# Plasmodium falciparum Uncharacterized protein (PF3D7_0704000) [C0H4K3]

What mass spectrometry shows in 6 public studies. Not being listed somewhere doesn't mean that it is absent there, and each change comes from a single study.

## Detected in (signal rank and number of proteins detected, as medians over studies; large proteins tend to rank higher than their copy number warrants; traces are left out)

gametocytes | rank 2000 of 4300 (1 study)
cultured cells | rank 1900 of 3800 (2 studies, 1800 to 2000)
asexual blood stage (Plasmodium falciparum with Homo sapiens) | rank 2900 of 5900 (1 study)

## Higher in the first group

Plasmodium falciparum parasites in cultured human red blood cells, whole cell lysate; GID1 knockout vs wild type: 1.8x (n=5)
Plasmodium falciparum parasites in cultured human red blood cells, whole cell lysate; GID2 knockout vs wild type: 1.9x (n=5)

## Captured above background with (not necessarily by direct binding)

streptavidin pull-downs from Plasmodium falciparum PfPhIL1-BirA-GFP blood-stage parasites vs streptavidin pull-downs from Plasmodium falciparum 3D7 blood-stage parasites; PhIL1-BirA-GFP with biotin vs wild-type 3D7 with biotin: 4.1x (n=2)
streptavidin pull-downs from Plasmodium falciparum 3D7-iGP stage III gametocytes grown in human erythrocytes; SPM3-BirA*-GFP pull-down vs parental control pull-down: 2.8x (n=3)
streptavidin pull-downs from schizont-stage Plasmodium falciparum NF54 parasites cultured in human erythrocytes; PfSAMS-GFP-BirA pull-down vs wild-type NF54 control pull-down: quantified only in PfSAMS BioID (n=3)